**PA14_31840, Putative protease in Pseudomonas aeruginosa**

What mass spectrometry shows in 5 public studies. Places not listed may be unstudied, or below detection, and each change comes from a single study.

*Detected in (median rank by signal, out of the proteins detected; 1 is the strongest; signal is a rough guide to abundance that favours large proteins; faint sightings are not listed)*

• pellicle biofilm [no. 960 of 1800 (1 study)]
• cultured cells [no. 1300 of 2600 (5 studies, 1000 to 2300)]

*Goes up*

• nutrient-replete growth vs 48 h nitrogen starvation — Pseudomonas aeruginosa UCBPP-PA14 cells in MOPS minimal medium — 2.7x (n=4)

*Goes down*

• 24 h carbon starvation (after nitrogen starvation) vs 48 h nitrogen starvation — Pseudomonas aeruginosa UCBPP-PA14 cells in MOPS minimal medium — 2x (n=4)